Title: Glycine max 14-3-3 protein SGF14b (GLYMA_04G092600)

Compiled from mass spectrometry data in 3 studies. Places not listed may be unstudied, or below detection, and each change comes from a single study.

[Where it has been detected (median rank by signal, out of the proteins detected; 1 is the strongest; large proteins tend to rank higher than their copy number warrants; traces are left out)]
  leaf  #480 of 7200 (1 study)
  root  #520 of 5500 (1 study)
  radicle  #680 of 3100 (1 study)

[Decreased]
  50 mM CaCl2 vs water — radicles of germinating soybean seeds — 1.8x (n=3)